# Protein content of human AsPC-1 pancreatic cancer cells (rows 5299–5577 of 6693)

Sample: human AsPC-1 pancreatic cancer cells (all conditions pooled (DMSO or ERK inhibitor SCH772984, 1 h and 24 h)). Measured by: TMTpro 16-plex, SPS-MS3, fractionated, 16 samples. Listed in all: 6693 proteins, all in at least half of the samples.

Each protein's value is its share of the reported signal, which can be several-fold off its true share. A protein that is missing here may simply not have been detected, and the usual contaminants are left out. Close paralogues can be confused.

Symbol	Name	Share (ppm)
ZMYND11	Zinc finger MYND domain-containing protein 11	7
MRM1	rRNA methyltransferase 1, mitochondrial	7
VMP1	Vacuole membrane protein 1	7
MAPRE3	Microtubule-associated protein RP/EB family member 3	7
LYRM7	Complex III assembly factor LYRM7	7
TUT4	Terminal uridylyltransferase 4	7
ZDHHC3	Palmitoyltransferase ZDHHC3	7
MAF1	Repressor of RNA polymerase III transcription MAF1 homolog	7
RAB3D	Ras-related protein Rab-3D	6.9
LYRM4	LYR motif-containing protein 4	6.9
TAF4	Transcription initiation factor TFIID subunit 4	6.9
UBN1	Ubinuclein-1	6.9
FILIP1L	Filamin A-interacting protein 1-like	6.9
FDX1	Adrenodoxin, mitochondrial	6.9
SEPTIN5	Septin-5	6.9
BLOC1S5	Biogenesis of lysosome-related organelles complex 1 subunit 5	6.9
VAMP2	Vesicle-associated membrane protein 2	6.9
SELENOO	Protein adenylyltransferase SelO, mitochondrial	6.9
MELK	Maternal embryonic leucine zipper kinase	6.9
PCMTD1	Protein-L-isoaspartate O-methyltransferase domain-containing protein 1	6.9
ULBP3	UL16-binding protein 3	6.9
DAB2IP	Disabled homolog 2-interacting protein	6.9
MRPS28	Small ribosomal subunit protein bS1m	6.9
FGGY	FGGY carbohydrate kinase domain-containing protein	6.9
TTC3	E3 ubiquitin-protein ligase TTC3	6.8
FYTTD1	UAP56-interacting factor	6.8
SAMD1	Sterile alpha motif domain-containing protein 1	6.8
AMBRA1	Activating molecule in BECN1-regulated autophagy protein 1	6.8
SMYD3	Histone-lysine N-methyltransferase SMYD3	6.8
BRMS1	Breast cancer metastasis-suppressor 1	6.8
ZNHIT3	Zinc finger HIT domain-containing protein 3	6.8
TFAP4	Transcription factor AP-4	6.8
SIPA1L1	Signal-induced proliferation-associated 1-like protein 1	6.8
SHOC2	Leucine-rich repeat protein SHOC-2	6.8
PFKFB3	6-phosphofructo-2-kinase/fructose-2,6-bisphosphatase 3	6.8
SS18	Protein SSXT	6.8
CLDND1	Claudin domain-containing protein 1	6.8
AMZ2	Archaemetzincin-2	6.8
CEP41	Centrosomal protein of 41 kDa	6.8
TMED8	Protein TMED8	6.8
MAP3K2	Mitogen-activated protein kinase kinase kinase 2	6.8
LRRC41	Leucine-rich repeat-containing protein 41	6.8
RPUSD3	Mitochondrial mRNA pseudouridine synthase RPUSD3	6.8
QSER1	Glutamine and serine-rich protein 1	6.7
HAUS7	HAUS augmin-like complex subunit 7	6.7
PCDHA3	Protocadherin alpha-3	6.7
RAB24	Ras-related protein Rab-24	6.7
IMP3	U3 small nucleolar ribonucleoprotein protein IMP3	6.7
RAF1	RAF proto-oncogene serine/threonine-protein kinase	6.7
MBP	Myelin basic protein	6.7
PISD	Phosphatidylserine decarboxylase proenzyme, mitochondrial	6.7
CPTP	Ceramide-1-phosphate transfer protein	6.7
NEDD4L	E3 ubiquitin-protein ligase NEDD4-like	6.7
POLR3D	DNA-directed RNA polymerase III subunit RPC4	6.7
AP3B2	AP-3 complex subunit beta-2	6.7
UQCC3	Ubiquinol-cytochrome-c reductase complex assembly factor 3	6.7
CBLL1	E3 ubiquitin-protein ligase Hakai	6.7
PTCD1	Pentatricopeptide repeat-containing protein 1, mitochondrial	6.7
MAPK8	Mitogen-activated protein kinase 8	6.7
NAGPA	N-acetylglucosamine-1-phosphodiester alpha-N-acetylglucosaminidase	6.7
EEIG1	Early estrogen-induced gene 1 protein	6.7
KLF4	Krueppel-like factor 4	6.7
CCDC186	Coiled-coil domain-containing protein 186	6.7
BORCS5	BLOC-1-related complex subunit 5	6.6
UTP11	Probable U3 small nucleolar RNA-associated protein 11	6.6
NECAP1	Adaptin ear-binding coat-associated protein 1	6.6
RNGTT	mRNA-capping enzyme	6.6
AMMECR1	Nuclear protein AMMECR1	6.6
CFAP298	Cilia- and flagella-associated protein 298	6.6
MED22	Mediator of RNA polymerase II transcription subunit 22	6.6
ABCB10	ATP-binding cassette sub-family B member 10, mitochondrial	6.6
BOD1	Biorientation of chromosomes in cell division protein 1	6.6
INTS2	Integrator complex subunit 2	6.6
PHYKPL	5-phosphohydroxy-L-lysine phospho-lyase	6.6
ACAD11	Acyl-CoA dehydrogenase family member 11	6.6
APBB2	Amyloid beta precursor protein binding family B member 2	6.6
CDC34	Ubiquitin-conjugating enzyme E2 R1	6.6
POLR3F	DNA-directed RNA polymerase III subunit RPC6	6.6
TMEM45B	Transmembrane protein 45B	6.6
RANBP9	Ran-binding protein 9	6.6
FCF1	rRNA-processing protein FCF1 homolog	6.6
WDR73	Integrator complex assembly factor WDR73	6.6
ZNF655	Zinc finger protein 655	6.5
TGS1	Trimethylguanosine synthase	6.5
ZWINT	Outer kinetochore KNL1 complex subunit ZWINT	6.5
TNIK	TRAF2 and NCK-interacting protein kinase	6.5
NIPA2	Magnesium transporter NIPA2	6.5
LMO4	LIM domain transcription factor LMO4	6.5
TOR3A	Torsin-3A	6.5
PGK2	Phosphoglycerate kinase 2	6.5
SASH1	SAM and SH3 domain-containing protein 1	6.5
FGFR1OP2	FGFR1 oncogene partner 2	6.5
MKRN2	E3 ubiquitin-protein ligase makorin-2	6.5
KCTD18	BTB/POZ domain-containing protein KCTD18	6.5
POLR2D	DNA-directed RNA polymerase II subunit RPB4	6.5
SRSF8	Serine/arginine-rich splicing factor 8	6.5
PEX5	Peroxisomal targeting signal 1 receptor	6.5
ZFP36L1	mRNA decay activator protein ZFP36L1	6.5
C2CD5	C2 domain-containing protein 5	6.5
LPIN2	Phosphatidate phosphatase LPIN2	6.5
TPK1	Thiamine pyrophosphokinase 1	6.5
ZCCHC3	Zinc finger CCHC domain-containing protein 3	6.4
BAG4	BAG family molecular chaperone regulator 4	6.4
CRIM1	Cysteine-rich motor neuron 1 protein	6.4
PLD3	5'-3' exonuclease PLD3	6.4
MLLT1	Protein ENL	6.4
TBC1D10A	TBC1 domain family member 10A	6.4
IRF2BPL	Probable E3 ubiquitin-protein ligase IRF2BPL	6.4
NFYB	Nuclear transcription factor Y subunit beta	6.4
C1orf52	UPF0690 protein C1orf52	6.4
TNIP2	TNFAIP3-interacting protein 2	6.4
SHKBP1	SH3KBP1-binding protein 1	6.4
OSBPL2	Oxysterol-binding protein-related protein 2	6.4
TBPL1	TATA box-binding protein-like 1	6.4
AP3S2	AP-3 complex subunit sigma-2	6.4
INO80	Chromatin-remodeling ATPase INO80	6.4
TMBIM1	Protein lifeguard 3	6.4
TTC21B	Tetratricopeptide repeat protein 21B	6.4
SEPHS2	Selenide, water dikinase 2	6.3
WNK4	Serine/threonine-protein kinase WNK4	6.3
PLEKHG3	Pleckstrin homology domain-containing family G member 3	6.3
LMBRD2	G-protein coupled receptor-associated protein LMBRD2	6.3
CHKA	Choline kinase alpha	6.3
NFIX	Nuclear factor 1 X-type	6.3
C8orf33	UPF0488 protein C8orf33	6.3
RRP36	Ribosomal RNA processing protein 36 homolog	6.3
FEM1B	Protein fem-1 homolog B	6.3
MRPS14	Small ribosomal subunit protein uS14m	6.3
DTX2	Probable E3 ubiquitin-protein ligase DTX2	6.3
SGF29	SAGA-associated factor 29	6.2
MEA1	Male-enhanced antigen 1	6.2
RP2	Protein XRP2	6.2
SH2B1	SH2B adapter protein 1	6.2
SETDB1	Histone-lysine N-methyltransferase SETDB1	6.2
SH3D21	SH3 domain-containing protein 21	6.2
UVRAG	UV radiation resistance-associated gene protein	6.2
C3orf38	Uncharacterized protein C3orf38	6.2
TAMM41	Phosphatidate cytidylyltransferase, mitochondrial	6.2
MARK3	MAP/microtubule affinity-regulating kinase 3	6.2
ICMT	Protein-S-isoprenylcysteine O-methyltransferase	6.2
RBKS	Ribokinase	6.2
SNX15	Sorting nexin-15	6.2
SNRK	SNF-related serine/threonine-protein kinase	6.1
BTD	Biotinidase	6.1
MAP9	Microtubule-associated protein 9	6.1
FBXO30	F-box only protein 30	6.1
SGTB	Small glutamine-rich tetratricopeptide repeat-containing protein beta	6.1
TSPAN3	Tetraspanin-3	6.1
CHST3	Carbohydrate sulfotransferase 3	6.1
MAEA	E3 ubiquitin-protein transferase MAEA	6.1
FOCAD	Focadhesin	6.1
HSD3B7	3 beta-hydroxysteroid dehydrogenase type 7	6.1
GEMIN8	Gem-associated protein 8	6.1
PRDM2	PR domain zinc finger protein 2	6.1
C1orf50	Uncharacterized protein C1orf50	6.1
VPS26C	Vacuolar protein sorting-associated protein 26C	6.1
ZNF830	Zinc finger protein 830	6.1
TLK1	Serine/threonine-protein kinase tousled-like 1	6.1
GAREM1	GRB2-associated and regulator of MAPK protein 1	6
MAN1A2	Mannosyl-oligosaccharide 1,2-alpha-mannosidase IB	6
ZNF24	Zinc finger protein 24	6
MTFR1L	Mitochondrial fission regulator 1-like	6
ALPG	Alkaline phosphatase, germ cell type	6
EDAR	Tumor necrosis factor receptor superfamily member EDAR	6
ARFRP1	ADP-ribosylation factor-related protein 1	6
DYNLT1	Dynein light chain Tctex-type 1	6
FUNDC2	FUN14 domain-containing protein 2	6
BMAL1	Basic helix-loop-helix ARNT-like protein 1	6
PIP4P2	Type 2 phosphatidylinositol 4,5-bisphosphate 4-phosphatase	6
GLIPR1	Glioma pathogenesis-related protein 1	6
CARMIL2	Capping protein, Arp2/3 and myosin-I linker protein 2	6
GBA2	Non-lysosomal glucosylceramidase	6
MBOAT1	Membrane-bound glycerophospholipid O-acyltransferase 1	5.9
EBP	3-beta-hydroxysteroid-Delta(8),Delta(7)-isomerase	5.9
REPIN1	DNA-binding protein REPIN1	5.9
MROH6	Maestro heat-like repeat-containing protein family member 6	5.9
GATA6	Transcription factor GATA-6	5.9
TXNDC11	Thioredoxin domain-containing protein 11	5.9
YBEY	Endoribonuclease YbeY	5.9
RDH14	Retinol dehydrogenase 14	5.9
DEPTOR	DEP domain-containing mTOR-interacting protein	5.9
PTTG1	Securin	5.9
UMAD1	UBAP1-MVB12-associated (UMA)-domain containing protein 1	5.9
BOLA3	BolA-like protein 3	5.9
TTYH3	Protein tweety homolog 3	5.9
TUT1	Speckle targeted PIP5K1A-regulated poly(A) polymerase	5.9
TAF5L	TAF5-like RNA polymerase II p300/CBP-associated factor-associated factor 65 kDa subunit 5L	5.9
DHRS1	Dehydrogenase/reductase SDR family member 1	5.9
DHX32	Putative pre-mRNA-splicing factor ATP-dependent RNA helicase DHX32	5.9
CEP85	Centrosomal protein of 85 kDa	5.8
GLRX2	Glutaredoxin-2, mitochondrial	5.8
APPBP2	Amyloid protein-binding protein 2	5.8
AKT3	RAC-gamma serine/threonine-protein kinase	5.8
MED6	Mediator of RNA polymerase II transcription subunit 6	5.8
RASA4/RASA4B	Ras GTPase-activating protein 4	5.8
SETD2	Histone-lysine N-methyltransferase SETD2	5.8
LRCH3	DISP complex protein LRCH3	5.8
POGLUT2	Protein O-glucosyltransferase 2	5.8
CRTC2	CREB-regulated transcription coactivator 2	5.8
ZDHHC5	Palmitoyltransferase ZDHHC5	5.8
ZNF280C	Zinc finger protein 280C	5.8
FAM241A	Uncharacterized protein FAM241A	5.8
BAK1	Bcl-2 homologous antagonist/killer	5.8
BRD7	Bromodomain-containing protein 7	5.8
ZNF629	Zinc finger protein 629	5.8
PRSS1	Serine protease 1	5.8
MAD2L2	Mitotic spindle assembly checkpoint protein MAD2B	5.8
CAAP1	Caspase activity and apoptosis inhibitor 1	5.8
RFC1	Replication factor C subunit 1	5.8
XPO6	Exportin-6	5.8
TNIP1	TNFAIP3-interacting protein 1	5.8
ID1	DNA-binding protein inhibitor ID-1	5.7
L1RE1	LINE-1 retrotransposable element ORF1 protein	5.7
PRKD2	Serine/threonine-protein kinase D2	5.7
CIAO2A	Cytosolic iron-sulfur assembly component 2A	5.7
DCAF6	DDB1- and CUL4-associated factor 6	5.7
MTMR12	Myotubularin-related protein 12	5.7
MTMR3	Phosphatidylinositol-3,5-bisphosphate 3-phosphatase MTMR3	5.7
DNASE1L1	Deoxyribonuclease-1-like 1	5.7
NUDT12	NAD-capped RNA hydrolase NUDT12	5.7
FBXL6	F-box/LRR-repeat protein 6	5.7
OSTM1	Osteopetrosis-associated transmembrane protein 1	5.7
CENPN	Centromere protein N	5.7
ANKRD40	Ankyrin repeat domain-containing protein 40	5.7
EMP3	Epithelial membrane protein 3	5.7
JOSD2	Josephin-2	5.7
C2orf69	Mitochondrial protein C2orf69	5.6
TRAF7	E3 ubiquitin-protein ligase TRAF7	5.6
CCPG1	Cell cycle progression protein 1	5.6
TENT5A	Terminal nucleotidyltransferase 5A	5.6
ZCCHC17	Zinc finger CCHC domain-containing protein 17	5.6
CAMK2N1	Calcium/calmodulin-dependent protein kinase II inhibitor 1	5.6
TBC1D8B	TBC1 domain family member 8B	5.6
BRD1	Bromodomain-containing protein 1	5.6
TOP3B	DNA topoisomerase 3-beta-1	5.6
CLGN	Calmegin	5.6
SENP1	Sentrin-specific protease 1	5.6
EPB41L5	Band 4.1-like protein 5	5.6
CASP7	Caspase-7	5.6
ESPN	Espin	5.6
MAP4K2	Mitogen-activated protein kinase kinase kinase kinase 2	5.6
ORC1	Origin recognition complex subunit 1	5.6
BUD13	BUD13 homolog	5.6
MTX3	Metaxin-3	5.5
STK25	Serine/threonine-protein kinase 25	5.5
ELOA	Elongin-A	5.5
ANTKMT	Adenine nucleotide translocase lysine N-methyltransferase	5.5
FRA10AC1	Protein FRA10AC1	5.5
TOR2A	Torsin-2A	5.5
PTPN2	Tyrosine-protein phosphatase non-receptor type 2	5.5
PLGRKT	Plasminogen receptor (KT)	5.5
POMGNT1	Protein O-linked-mannose beta-1,2-N-acetylglucosaminyltransferase 1	5.5
GOLGA7	Golgin subfamily A member 7	5.5
RNF7	RING-box protein 2	5.5
PYGO2	Pygopus homolog 2	5.5
ANAPC10	Anaphase-promoting complex subunit 10	5.5
RCCD1	RCC1 domain-containing protein 1	5.5
TFEB	Transcription factor EB	5.5
FBXL17	F-box/LRR-repeat protein 17	5.4
FBXO3	F-box only protein 3	5.4
CACNA2D1	Voltage-dependent calcium channel subunit alpha-2/delta-1	5.4
CINP	Cyclin-dependent kinase 2-interacting protein	5.4
CDCA8	Borealin	5.4
NACC2	Nucleus accumbens-associated protein 2	5.4
PYROXD1	Pyridine nucleotide-disulfide oxidoreductase domain-containing protein 1	5.4
ZHX2	Zinc fingers and homeoboxes protein 2	5.4
TMEM192	Transmembrane protein 192	5.4
TFAP2A/TFAP2E	Transcription factor AP-2-alpha	5.4
MAPKAP1	Target of rapamycin complex 2 subunit MAPKAP1	5.4
TCP11L1	T-complex protein 11-like protein 1	5.4
TMEM201	Transmembrane protein 201	5.4
PKIB	cAMP-dependent protein kinase inhibitor beta	5.4
PIK3C2B	Phosphatidylinositol 4-phosphate 3-kinase C2 domain-containing subunit beta	5.4
CYP4F12	Cytochrome P450 4F12	5.4
SHB	SH2 domain-containing adapter protein B	5.4
PIK3R2	Phosphatidylinositol 3-kinase regulatory subunit beta	5.4
GPATCH2	G patch domain-containing protein 2	5.4
ERICH1	Glutamate-rich protein 1	5.4
NDUFB3	NADH dehydrogenase [ubiquinone] 1 beta subcomplex subunit 3	5.4